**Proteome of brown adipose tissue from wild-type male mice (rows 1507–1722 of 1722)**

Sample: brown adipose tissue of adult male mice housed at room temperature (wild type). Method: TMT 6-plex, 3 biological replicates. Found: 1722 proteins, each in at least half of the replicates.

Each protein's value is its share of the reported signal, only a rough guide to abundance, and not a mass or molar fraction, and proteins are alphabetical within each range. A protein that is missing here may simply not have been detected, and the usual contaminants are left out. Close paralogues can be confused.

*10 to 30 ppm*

| gene | protein name |
| --- | --- |
| Aarsd1 | Alanyl-tRNA editing protein Aarsd1 |
| Acbd3 | Golgi resident protein GCP60 |
| Acot7 | Cytosolic acyl coenzyme A thioester hydrolase |
| Agpat1 | 1-acyl-sn-glycerol-3-phosphate acyltransferase alpha |
| Aldh1a1 | Aldehyde dehydrogenase 1A1 |
| Aldh3a2 | Aldehyde dehydrogenase family 3 member A2 |
| Arih1 | E3 ubiquitin-protein ligase ARIH1 |
| Arpc1a | Actin-related protein 2/3 complex subunit 1A |
| Blmh | Bleomycin hydrolase |
| C8b | Complement component C8 beta chain |
| Ca5b | Carbonic anhydrase 5B, mitochondrial |
| Camk2d | Calcium/calmodulin-dependent protein kinase type II subunit delta |
| Carnmt1 | Carnosine N-methyltransferase |
| Cast | Calpastatin |
| Clptm1 | Putative lipid scramblase CLPTM1 |
| Coa6 | Cytochrome c oxidase assembly factor 6 homolog |
| Cobll1 | Cordon-bleu protein-like 1 |
| Comtd1 | Catechol O-methyltransferase domain-containing protein 1 |
| Coro1c | Coronin-1C |
| Cox20 | Cytochrome c oxidase assembly protein COX20, mitochondrial |
| Cox7a2l | Cytochrome c oxidase subunit 7A2-like, mitochondrial |
| Creld1 | Protein disulfide isomerase Creld1 |
| Creld2 | Protein disulfide isomerase Creld2 |
| Cul1 | Cullin-1 |
| Cutc | Copper homeostasis protein cutC homolog |
| Cyrib | CYFIP-related Rac1 interactor B |
| Dbnl | Drebrin-like protein |
| Ddx19a | ATP-dependent RNA helicase DDX19A |
| Des | Desmin |
| Dusp3 | Dual specificity protein phosphatase 3 |
| Eea1 | Early endosome antigen 1 |
| Egfr | Epidermal growth factor receptor |
| Eif2b1 | Translation initiation factor eIF2B subunit alpha |
| Eif3f | Eukaryotic translation initiation factor 3 subunit F |
| Eif4a3 | Eukaryotic initiation factor 4A-III |
| Eif4e | Eukaryotic translation initiation factor 4E |
| Eif4g2 | Eukaryotic translation initiation factor 4 gamma 2 |
| Eif4h | Eukaryotic translation initiation factor 4H |
| Elovl6 | Very long chain fatty acid elongase 6 |
| Erh | Enhancer of rudimentary homolog |
| Gaa | Lysosomal alpha-glucosidase |
| Gbp3 | Guanylate-binding protein 3 |
| Get3 | ATPase GET3 |
| Gna13 | Guanine nucleotide-binding protein subunit alpha-13 |
| H2-K1 | H-2 class I histocompatibility antigen, K-B alpha chain |
| H2ac20/Hist2h2aa1/Hist1h2ap/… | Histone H2A type 2-C |
| Hacl1 | 2-hydroxyacyl-CoA lyase 1 |
| Hmbs | Porphobilinogen deaminase |
| Hspa12a | Heat shock 70 kDa protein 12A |
| Idnk | Probable gluconokinase |
| Ipo9 | Importin-9 |
| Kpna4 | Importin subunit alpha-3 |
| Lactb | Serine beta-lactamase-like protein LACTB, mitochondrial |
| Lamtor1 | Ragulator complex protein LAMTOR1 |
| Larp4 | La-related protein 4 |
| Lrrc47 | Leucine-rich repeat-containing protein 47 |
| Lsm2 | U6 snRNA-associated Sm-like protein LSm2 |
| Man2c1 | Alpha-mannosidase 2C1 |
| Mapt | Microtubule-associated protein tau |
| Matr3 | Matrin-3 |
| Mcee | Methylmalonyl-CoA epimerase, mitochondrial |
| Mcrip2 | MAPK regulated corepressor interacting protein 2 |
| Memo1 | Protein MEMO1 |
| Metap2 | Methionine aminopeptidase 2 |
| Mipep | Mitochondrial intermediate peptidase |
| Mmaa | Methylmalonic aciduria type A homolog, mitochondrial |
| Mrpl14 | Large ribosomal subunit protein uL14m |
| Mrpl21 | Large ribosomal subunit protein bL21m |
| Mrpl37 | Large ribosomal subunit protein mL37 |
| Mrps2 | Small ribosomal subunit protein uS2m |
| Myo18a | Unconventional myosin-XVIIIa |
| Naa15 | N-alpha-acetyltransferase 15, NatA auxiliary subunit |
| Naxd | ATP-dependent (S)-NAD(P)H-hydrate dehydratase |
| Ndrg3 | Protein NDRG3 |
| Nomo1 | BOS complex subunit NOMO1 |
| Nsf | Vesicle-fusing ATPase |
| Nsfl1c | NSFL1 cofactor p47 |
| Nutf2 | Nuclear transport factor 2 |
| Pacsin3 | Protein kinase C and casein kinase II substrate protein 3 |
| Padi2 | Protein-arginine deiminase type-2 |
| Pam16 | Mitochondrial import inner membrane translocase subunit TIM16 |
| Pank1 | Pantothenate kinase 1 |
| Pde3b | cGMP-inhibited 3',5'-cyclic phosphodiesterase 3B |
| Pfdn5 | Prefoldin subunit 5 |
| Pgm2 | Phosphopentomutase |
| Pnpla8 | Calcium-independent phospholipase A2-gamma |
| Ppcdc | Phosphopantothenoylcysteine decarboxylase |
| Ppp6c | Serine/threonine-protein phosphatase 6 catalytic subunit |
| Psmb2 | Proteasome subunit beta type-2 |
| Psmc4 | 26S proteasome regulatory subunit 6B |
| Psmd6 | 26S proteasome non-ATPase regulatory subunit 6 |
| Ralgapb | Ral GTPase-activating protein subunit beta |
| Rars1 | Arginine--tRNA ligase, cytoplasmic |
| Rdh14 | Retinol dehydrogenase 14 |
| Rragc | Ras-related GTP-binding protein C |
| S100a16 | Protein S100-A16 |
| Sar1a | Small COPII coat GTPase SAR1A |
| Sars1 | Serine--tRNA ligase, cytoplasmic |
| Sccpdh | Saccharopine dehydrogenase-like oxidoreductase |
| Sephs2 | Selenide, water dikinase 2 |
| Serpinf2 | Alpha-2-antiplasmin |
| Sf3b1 | Splicing factor 3B subunit 1 |
| Sh3glb2 | Endophilin-B2 |
| Shmt1 | Serine hydroxymethyltransferase, cytosolic |
| Slirp | SRA stem-loop-interacting RNA-binding protein, mitochondrial |
| Sparc | SPARC |
| Srm | Spermidine synthase |
| Srp54 | Signal recognition particle subunit SRP54 |
| Srp68 | Signal recognition particle subunit SRP68 |
| Ssbp1 | Single-stranded DNA-binding protein, mitochondrial |
| Stx6 | Syntaxin-6 |
| Tbrg4 | FAST kinase domain-containing protein 4 |
| Tm9sf4 | Transmembrane 9 superfamily member 4 |
| Tnnc1 | Troponin C, slow skeletal and cardiac muscles |
| Tomm20 | Mitochondrial import receptor subunit TOM20 homolog |
| Tomm6 | Mitochondrial import receptor subunit TOM6 homolog |
| Tpmt | Thiopurine S-methyltransferase |
| Trabd | TraB domain-containing protein |
| Trappc3 | Trafficking protein particle complex subunit 3 |
| Twf2 | Twinfilin-2 |
| Txn2 | Thioredoxin, mitochondrial |
| Ubqln1 | Ubiquilin-1 |
| Ubtf | Nucleolar transcription factor 1 |
| Vars2 | Valine--tRNA ligase, mitochondrial |
| Vldlr | Very low-density lipoprotein receptor |
| Vwa5a | von Willebrand factor A domain-containing protein 5A |
| Ybx3 | Y-box-binding protein 3 |

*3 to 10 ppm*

| gene | protein name |
| --- | --- |
| Abcf1 | ATP-binding cassette sub-family F member 1 |
| Adrm1 | Proteasomal ubiquitin receptor ADRM1 |
| Akap1 | A-kinase anchor protein 1, mitochondrial |
| Arfgap2 | ADP-ribosylation factor GTPase-activating protein 2 |
| Armc10 | Armadillo repeat-containing protein 10 |
| Aspg | 60 kDa lysophospholipase |
| Cbr2 | Carbonyl reductase [NADPH] 2 |
| Chchd2 | Coiled-coil-helix-coiled-coil-helix domain-containing protein 2 |
| Chmp5 | Charged multivesicular body protein 5 |
| Cnbp | CCHC-type zinc finger nucleic acid binding protein |
| Cox15 | Heme A synthase COX15 |
| Cox17 | Cytochrome c oxidase copper chaperone |
| Cyb5d2 | Neuferricin |
| Deptor | DEP domain-containing mTOR-interacting protein |
| Eif3b | Eukaryotic translation initiation factor 3 subunit B |
| Eif3l | Eukaryotic translation initiation factor 3 subunit L |
| Eif4b | Eukaryotic translation initiation factor 4B |
| Emc4 | ER membrane protein complex subunit 4 |
| Eno2 | Gamma-enolase |
| Flnc | Filamin-C |
| Gclm | Glutamate--cysteine ligase regulatory subunit |
| Gfer | FAD-linked sulfhydryl oxidase ALR |
| Gna14/Gna11 | Guanine nucleotide-binding protein subunit alpha-14 |
| Golim4 | Golgi integral membrane protein 4 |
| Gps1 | COP9 signalosome complex subunit 1 |
| Impdh1 | Inosine-5'-monophosphate dehydrogenase 1 |
| Itpr1 | Inositol 1,4,5-trisphosphate-gated calcium channel ITPR1 |
| Jph2 | Junctophilin-2 |
| Jup | Junction plakoglobin |
| Lgalsl | Galectin-related protein |
| Lzic | Protein LZIC |
| Mpv17 | Mitochondrial inner membrane protein Mpv17 |
| Mrpl38 | Large ribosomal subunit protein mL38 |
| Mrpl51 | Large ribosomal subunit protein mL51 |
| Mrrf | Ribosome-recycling factor, mitochondrial |
| Nckap1 | Nck-associated protein 1 |
| Nol3 | Nucleolar protein 3 |
| Nufip2 | FMR1-interacting protein NUFIP2 |
| Os9 | Protein OS-9 |
| Pafah1b2 | Platelet-activating factor acetylhydrolase IB subunit alpha2 |
| Pcbp2 | Poly(rC)-binding protein 2 |
| Pck2 | Phosphoenolpyruvate carboxykinase [GTP], mitochondrial |
| Pdcd6ip | Programmed cell death 6-interacting protein |
| Pdlim1 | PDZ and LIM domain protein 1 |
| Plpp3 | Phospholipid phosphatase 3 |
| Ppp1r1a | Protein phosphatase 1 regulatory subunit 1A |
| Ppp2r1b | Serine/threonine-protein phosphatase 2A 65 kDa regulatory subunit A beta isoform |
| Prpf19 | Pre-mRNA-processing factor 19 |
| Psmg1 | Proteasome assembly chaperone 1 |
| Psph | Phosphoserine phosphatase |
| Pura | Transcriptional activator protein Pur-alpha |
| Pyurf | Protein preY, mitochondrial |
| Rad23a | UV excision repair protein RAD23 homolog A |
| Rad23b | UV excision repair protein RAD23 homolog B |
| Rbbp4/Rbbp7 | Histone-binding protein RBBP4 |
| RtcA | RNA 3'-terminal phosphate cyclase |
| Sart1 | U4/U6.U5 tri-snRNP-associated protein 1 |
| Smc3 | Structural maintenance of chromosomes protein 3 |
| Sort1 | Sortilin |
| Sparcl1 | SPARC-like protein 1 |
| Stxbp3 | Syntaxin-binding protein 3 |
| Tbc1d4 | TBC1 domain family member 4 |
| Tcea1 | Transcription elongation factor A protein 1 |
| Tecpr1 | Tectonin beta-propeller repeat-containing protein 1 |
| Thbs1 | Thrombospondin-1 |
| Timm10 | Mitochondrial import inner membrane translocase subunit Tim10 |
| Timmdc1 | Complex I assembly factor TIMMDC1, mitochondrial |
| Tnnt1 | Troponin T, slow skeletal muscle |
| Tnpo1 | Transportin-1 |
| Tom1 | Target of Myb1 membrane trafficking protein |
| Ubxn4 | UBX domain-containing protein 4 |

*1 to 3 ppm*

| gene | description |
| --- | --- |
| Acin1 | Apoptotic chromatin condensation inducer in the nucleus |
| Aldh3b2/Aldh3b3/Aldh3b1 | Aldehyde dehydrogenase family 3 member B2 |
| Coro1a | Coronin-1A |
| Cul2 | Cullin-2 |
| Cul3 | Cullin-3 |
| Enah/Evl | Protein enabled homolog |
| Fkbp15 | FK506-binding protein 15 |
| Golga2 | Golgin subfamily A member 2 |
| Rbpms/Rbpms2 | RNA-binding protein with multiple splicing |
| Retreg3 | Reticulophagy regulator 3 |
| Tollip | Toll-interacting protein |

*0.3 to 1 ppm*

| gene | name |
| --- | --- |
| Btnl9 | Butyrophilin-like protein 9 |
| Gys2 | Glycogen [starch] synthase, liver |
| Huwe1 | E3 ubiquitin-protein ligase HUWE1 |
| Myoz2 | Myozenin-2 |
| Nhp2 | H/ACA ribonucleoprotein complex subunit 2 |
| Osbpl11 | Oxysterol-binding protein-related protein 11 |
| Pdap1 | 28 kDa heat- and acid-stable phosphoprotein |